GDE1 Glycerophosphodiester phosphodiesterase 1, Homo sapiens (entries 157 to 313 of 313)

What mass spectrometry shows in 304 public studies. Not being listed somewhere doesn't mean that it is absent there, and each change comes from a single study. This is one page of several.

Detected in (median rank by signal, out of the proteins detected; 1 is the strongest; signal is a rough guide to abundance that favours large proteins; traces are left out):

lung endothelial cells — #4700 of 8500 (1 study)
AML cells — #4000 of 6000 (1 study)
U-937 cells — #4100 of 6500 (2 studies, 3300 to 5000)
blood outgrowth endothelial cells — #4700 of 8300 (1 study)
fibroblasts — #4500 of 7600 (1 study)
white matter — #4300 of 6900 (1 study)
HEL92.1.7 cells — #3900 of 5800 (1 study)
skin organoid epidermis — #4400 of 7100 (1 study)
OCI-AML3 cells — #4000 of 6000 (1 study)
T-REx-293 cells — #4900 of 8900 (1 study)
KM12C cells — #4300 of 6800 (1 study)
SKOV3-IP1 cells — #4100 of 6300 (1 study)
leukemic stem/progenitor cells — #4600 of 7800 (1 study)
brain endothelial cells — #4800 of 8500 (1 study)
SIG-M5 cells — #4000 of 5800 (1 study)
aortic endothelial cells — #4900 of 8600 (1 study)
ML-2 cells — #4000 of 5800 (1 study)
neural progenitor cells — #4000 of 5700 (1 study)
22Rv1 cells — #4500 of 7300 (1 study)
SK-MEL-2 cells — #4300 of 6600 (1 study)
293T cells — #4600 of 7600 (1 study)
induced hepatocytes — #4100 of 5900 (1 study)
293T cells (Homo sapiens with Severe acute respiratory syndrome coronavirus 2) — #4700 of 7600 (1 study)
kidney tubular epithelial cells — #5200 of 9200 (1 study)
iPSC-derived midbrain progenitor cells — #4400 of 6700 (1 study)
colorectal cancer organoids — #4300 of 6200 (1 study)
cholangiocytes — #4700 of 7500 (1 study)
H441 cells — #4800 of 7700 (2 studies, 4700 to 4800)
Jurkat cells — #4700 of 7500 (5 studies, 3100 to 5800)
A375 cells — #4900 of 8000 (3 studies, 4300 to 6000)
LS180 cells — #5700 of 11000 (1 study)
liver endothelial cells — #5000 of 8400 (1 study)
CD8+ CAR-T cells — #4400 of 6400 (1 study)
MCF10A cells — #4400 of 6300 (1 study)
peripheral blood mononuclear cells — #4500 of 6600 (1 study)
SW480 cells — #5000 of 8200 (4 studies, 3700 to 6200)
medulloblastoma — #5000 of 8200 (1 study)
dermal microvascular endothelial cells — #4500 of 6500 (1 study)
embryoid bodies — #5500 of 9500 (1 study)
EBC-1 cells — #4700 of 7100 (1 study)
fibroblasts (Homo sapiens with human cytomegalovirus) — #4500 of 6600 (1 study)
MIA PaCa-2 cells — #5200 of 8600 (1 study)
medulloblastoma tumor — #5100 of 8300 (1 study)
endothelial colony forming cells — #5100 of 8300 (1 study)
prostate cancer cells — #5500 of 9600 (1 study)
HT-1080 cells — #5200 of 8500 (2 studies, 4800 to 5600)
fibroblasts (Homo sapiens with Human betaherpesvirus 5) — #4700 of 6900 (1 study)
lymphoma cell lines — #5400 of 9100 (1 study)
KM12SM cells — #4700 of 6700 (1 study)
ovarian tumor — #5400 of 8900 (1 study)
Huh7 cells (Homo sapiens with Severe acute respiratory syndrome coronavirus 2) — #5000 of 7600 (1 study)
HCT116 cells — #5300 of 8500 (4 studies, 3400 to 7200)
iPSC-derived cardiac cells — #4800 of 6800 (1 study)
SW1463 cells — #5400 of 8600 (1 study)
liver metastasis — #4900 of 7000 (1 study)
IMR-90 cells — #5100 of 7500 (1 study)
colon organoids — #5100 of 7500 (1 study)
U2OS cells — #5400 of 8300 (2 studies, 4200 to 6600)
trophectoderm-like cells — #5500 of 8600 (1 study)
SK-MEL-28 cells — #6200 of 11000 (1 study)
MDA-MB-231 cells — #5700 of 9300 (5 studies, 990 to 6000)
CD4+ T cells — #5200 of 7700 (2 studies, 5100 to 5300)
HEK293 Flp-In cells — #5500 of 8400 (1 study)
lentoid bodies — #5600 of 8700 (1 study)
SK-N-BE(2) cells — #5200 of 7600 (1 study)
Huh7 cells — #5600 of 8700 (4 studies, 4000 to 6800)
DLD-1 cells — #5700 of 8900 (3 studies, 4000 to 6400)
mobilized peripheral blood CD34+ cells — #5700 of 8300 (1 study)
Mast97 cells — #5900 of 8700 (1 study)
MAST109 cells — #6000 of 8700 (1 study)
foreskin fibroblasts — #6100 of 8800 (1 study)

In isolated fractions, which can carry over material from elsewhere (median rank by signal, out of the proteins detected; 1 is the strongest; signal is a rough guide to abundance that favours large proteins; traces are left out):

HEK293T cells, REEP5-positive ER membrane vesicles — #820 of 3700 (1 study)
P493-6 cells, membranes — #760 of 2700 (1 study)
retinal pigment epithelium, mitochondria-enriched fraction — #1100 of 4100 (1 study)

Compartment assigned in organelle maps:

endoplasmic reticulum (UniProt gives cell membrane and cytoplasmic vesicle membrane) — MRC-5 cells, fibroblasts, liver, HEK293 cells, SGBS adipocytes, THP-1 cells, iNeurons
endoplasmic reticulum, including peroxisome (UniProt gives cell membrane and cytoplasmic vesicle membrane) — HCC827 cells, NCI-H322 cells

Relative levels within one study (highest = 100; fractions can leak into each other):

HCC70 cells 100, MCF7 cells 74, BT-549 cells 71, HCC1187 cells 66, down to HCC1569 cells 35
PL-21 cells 100, KG-1a cells 86, HL-60 cells 73, MOLM-13 cells 70, down to OCI-AML5 cells 23
TALL-104 cells 100, COG-LL-356h cells 81, Kasumi-10 cells 81, CCRF-SB cells 78, down to NALL-1 cells 39
fractions of HEK293T cells: REEP5-positive ER membrane vesicles 100, microsomes 16, whole 15
fractions of HEK293T cells: SEC61b-positive ER membrane vesicles 100, microsomes 16, whole 10

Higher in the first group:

6 Gy irradiation (48 h) vs untreated, in PBRM1 knockout cells, in human 1BR3-hTERT immortalized fibroblasts: 1.7× (n=2)
riboflavin-deficient vs 1 µM riboflavin medium, 144 h, in human A375 melanoma cells: 1.8× (n=5)
osteogenic induction for 14 days vs growth medium (day 0), mock control cells, in human ASC/TERT1 adipose-derived mesenchymal stem cells carrying an empty vector: 13× (n=3)
EBV infection (7 days) vs uninfected, in primary B cells isolated from human peripheral blood and cultured: 1.4× (n=3)
EBV infection (14 days) vs uninfected, in primary B cells isolated from human peripheral blood and cultured: 1.9× (n=3)
EBV infection (28 days) vs uninfected, in primary B cells isolated from human peripheral blood and cultured: 2.3× (n=3)
adipogenic differentiation (14 days) vs undifferentiated, in human bone marrow-derived mesenchymal stromal cells expanded in culture: 3.7× (n=5)
triple-negative breast tumor vs matched adjacent non-tumor tissue, in surgically resected breast tissue from patients with triple-negative breast cancer: 1.8× (n=9)
tazemetostat vs DMSO, wild-type HIV-1 infection, in human CD4+ T cells infected in vitro with wild-type HIV-1: 1.5× (n=6)
cortical organoids (IDMA medium) vs undifferentiated iPSCs, in 10-week cortical organoids differentiated from human induced pluripotent stem cells vs human induced pluripotent stem cells (UCLiOO017-A-1 line): 1.6× (n=3)
cortical organoids (BrainPhys medium) vs undifferentiated iPSCs, in 10-week cortical organoids differentiated from human induced pluripotent stem cells vs human induced pluripotent stem cells (UCLiOO017-A-1 line): 4.8× (n=3)
Torin plus ATR inhibitor vs Torin alone, in cultured human cells (FamC set): 1.7× (n=4)
rosiglitazone vs solvent control, in adipocytes differentiated in culture from stromal vascular fraction cells of human subcutaneous adipose tissue: 3.6× (n=7)
orthochromatic stage vs polychromatophilic stage, in FACS-sorted erythroid cells from in vitro differentiation of human CD34+ hematopoietic stem and progenitor cells: 2.2× (n=4)
5 µM FRB44 vs untreated, in patient-derived GNS166 glioma stem cells cultured as adherent neural stem cell cultures: 2× (n=4)
5 µM FRB56 vs untreated, in patient-derived GNS166 glioma stem cells cultured as adherent neural stem cell cultures: 2.3× (n=4)
YRDC knockdown vs control knockdown, both in high threonine medium, in human GSC456 glioblastoma stem cells: 1.6× (n=4)
hypoxia (1% O2, 1 week) vs normoxia (21% O2), in human HEK293 wild-type cells: 2× (n=3)
doxycycline-induced SPG7 E409Q vs uninduced (DMSO), in human HEK cells with inducible His-tagged SPG7: 1.6× (n=5)
ATPAF1, ATPAF2 and FMC1 triple knockout vs wild type, in mitoplasts from human HEK293 cells: 1.8× (n=2)
14 days on 3D PDMS scaffolds vs day 0, in CD34-positive hematopoietic stem cells from mobilized peripheral blood of healthy donors, expanded in vitro: 1.8× (n=4)
HNF4A SUMO consensus motif mutant (K365R, D367A) vs wild type, at day 9, in hepatic progenitor cells (day 9 of differentiation) derived from human embryonic stem cells: 1.6× (n=4)
RSL3 vs vehicle (DMSO), in human HT-1080 fibrosarcoma cells: 1.3× (n=3)
ionizing radiation-induced senescence vs proliferating cells, in human hTERT RPE-1 retinal pigment epithelial cells: 2.4× (n=4)
MERS-CoV infection (24 h) vs mock, in human Huh7 hepatoma cells: 1.4× (n=3)
replicative senescent vs proliferative, both ATP-supplemented, in NP-40-insoluble fraction of human IMR90 lung fibroblasts: quantified only in Senescent ATP (n=4)
Inflachromene (5 days) vs untreated, in proliferative early-passage human IMR90 lung fibroblasts: 2.3× (n=3)
day 8 vs day 0 of neuronal differentiation, in H9 human embryonic stem cells differentiating into induced neurons by NGN2 induction: 1.3× (n=2)
day 10 vs day 0 of neuronal differentiation, in H9 human embryonic stem cells differentiating into induced neurons by NGN2 induction: 1.6× (n=2)
day 12 vs day 0 of neuronal differentiation, in H9 human embryonic stem cells differentiating into induced neurons by NGN2 induction: 1.4× (n=2)
ATG12 knockout vs wild type, in human H9 embryonic stem cell-derived induced neurons at day 20 of differentiation: 1.3× (n=4)
day 14 of neuronal induction vs undifferentiated iPSCs, in human iPSC-derived cells carrying doxycycline-inducible NGN2, cultured feeder-free: 2× (n=3)
day 60 vs day 5 of maturation, cTnC D65A mutant, in human iPSC-derived cardiomyocytes: quantified only in D65A day 60 flat (n=3)
day 14 of neuronal differentiation vs undifferentiated iPSCs, in human KOLF2.1J iPSCs differentiated into neurons in culture: 2.7× (n=5)
day 21 of neuronal differentiation vs undifferentiated iPSCs, in human KOLF2.1J iPSCs differentiated into neurons in culture: 1.7× (n=5)
day 28 of neuronal differentiation vs undifferentiated iPSCs, in human KOLF2.1J iPSCs differentiated into neurons in culture: 2.7× (n=5)
day 7 of differentiation vs day 0 iPSCs, in human Ff-I01 iPSCs differentiated into hepatocyte-like cells in 2D culture: 1.9× (n=3)
day 9 of differentiation vs day 0 iPSCs, in human Ff-I01 iPSCs differentiated into hepatocyte-like cells in 2D culture: 1.9× (n=3)
day 11 of differentiation vs day 0 iPSCs, in human Ff-I01 iPSCs differentiated into hepatocyte-like cells in 2D culture: 1.8× (n=3)
day 13 of differentiation vs day 0 iPSCs, in human Ff-I01 iPSCs differentiated into hepatocyte-like cells in 2D culture: 1.7× (n=3)
day 21 of differentiation vs day 0 iPSCs, in human Ff-I01 iPSCs differentiated into hepatocyte-like cells in 2D culture: 1.8× (n=3)
imatinib-resistant ImR vs parental K562, both drug-free, in human K562 chronic myeloid leukemia cells and their imatinib-resistant derivative ImR: 1.3× (n=4)
hepatocellular carcinoma vs intrahepatic cholangiocarcinoma on normal liver, in fresh-frozen tumour tissue from patients with liver or bile duct cancers: 6.4× (n=6)
compound T (48 h) vs DMSO, in human LNCaP cells: 1.7× (n=3)
STARD7 shRNA knockdown vs control shRNA, in human MCF7 breast cancer cells: 2.2× (n=3)
tamoxifen-resistant (TAMR) vs parental, both serum-starved and unstimulated, in human MCF7 breast cancer cells: 1.6× (n=3)
PRLX-93936 (500 nM, 10 h) vs DMSO, in human PANC-1 pancreatic cancer cells: 2× (n=3)
compound T (48 h) vs DMSO, in human PC3 cells: 1.7× (n=3)
day 8 vs day 0 of neuronal induction, 2D culture, in human ReNcell neural stem cells differentiated into neurons: 1.6× (n=2)
day 18 vs day 0 of neuronal induction, 2D culture, in human ReNcell neural stem cells differentiated into neurons: 1.9× (n=2)
day 18 vs day 0 of neuronal induction, 3D culture, in human ReNcell neural stem cells differentiated into neurons: 1.9× (n=2)
palbociclib 6 days vs 2 days, in human RPE1 cells arrested in G1 with palbociclib: 1.3× (n=3)
palbociclib alone (enlarged) vs palbociclib plus Torin1 for 6 days, in human RPE1 cells arrested in G1 with palbociclib: 1.5× (n=3)
rosiglitazone vs DMSO (8 days), in in vitro differentiated human SGBS adipocytes: 1.7× (n=3)
differentiated vs undifferentiated, wild type, in human SH-SY5Y neuroblastoma cells: 4.4× (n=3)
differentiation for 10 days vs undifferentiated, wild type, in human SH-SY5Y neuroblastoma cells: 2.5× (n=3)
abrocitinib 4 weeks vs before treatment, lesional skin, in skin tape strips from adults with moderate-to-severe atopic dermatitis, abrocitinib arm: 1.5× (n=11)
PMA-differentiated M0 macrophages vs undifferentiated THP-1 monocytes, in PMA-differentiated human THP-1 macrophages vs human THP-1 cells: 3.7× (n=3)
2% DMSO vs N2B27 medium without DMSO, in human naive pluripotent stem cells differentiated in 2D culture toward trophectoderm: 1.8×
TA shRNA knockdown vs wild type (10 days), in human WaGa Merkel cell carcinoma cells: 1.6× (n=3)
aging vs control, in human WI-38 fibroblast cells: 2×

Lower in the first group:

22Rv1 prostate cancer cells vs benign RWPE-1 cells, both in MEM, in human 22Rv1 prostate cancer cells vs human RWPE-1 benign prostate epithelial cells: 3.2× (n=3)
HIV-1 and SARS-CoV-2 co-infection vs mock, in primary human brain astrocytes cultured from healthy cortical tissue: 1.3× (n=3)
embryoid bodies vs iPSCs, in embryoid bodies differentiated from human hi12 iPSCs vs human hi12 induced pluripotent stem cells: 1.5× (n=3)
induced hepatocytes vs iPSCs, both control, in induced hepatocytes differentiated from human iPSCs in culture vs human induced pluripotent stem cells: 2.4× (n=5)
FAM134C-GFP rescue vs double knockout without rescue, in human H9 embryonic stem cell-derived induced neurons at day 12 of differentiation: 1.4× (n=3)
PC3 prostate cancer cells vs benign RWPE-1 cells, both in MEM, in human PC3 prostate cancer cells vs human RWPE-1 benign prostate epithelial cells: 1.6× (n=3)
KSFM vs MEM culture medium in RWPE-1 cells, in human RWPE-1 benign prostate epithelial cells: 1.9× (n=3)
SW620 vs SW480 cells, in human SW620 colorectal adenocarcinoma cells vs human SW480 colorectal adenocarcinoma cells: 1.4× (n=3)

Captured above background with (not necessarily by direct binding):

GPER1-APEX2 with estradiol vs APEX2-NES control, in streptavidin pull-downs of biotinylated proteins from human HEK293T cells transiently expressing APEX2 fusion proteins: quantified only in GPER1-APEX2 + E2 (n=3)
FICD-FLAG pull-down vs untagged FICD control, in anti-FLAG pull-downs from human HEK293T cells co-expressing FICD and PLD3: quantified only in FICD-FLAG bait (n=3)

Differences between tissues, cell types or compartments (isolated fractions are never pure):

density fraction 4 (endo-lysosomal-enriched EVs) vs fraction 1 (plasma membrane-enriched EVs), in extracellular vesicles isolated by density gradient from postmortem brain tissue of individuals with Alzheimer's disease: 2.5× higher (n=8)
density fraction 8 vs fraction 1, in extracellular vesicles isolated by density gradient from postmortem brain tissue of individuals with Alzheimer's disease: 1.9× higher (n=5)
membrane/organelle fraction vs cytosol, resting cells, in Homo sapiens CD4+ T cells: 5× higher (n=3)
HLE cells vs PH5CH hepatocytes, in Homo sapiens: 2× lower (n=3)
MoVes vs small EVs, in extracellular vesicles from human MDA-MB-231 breast cancer cells: 2× higher (n=3)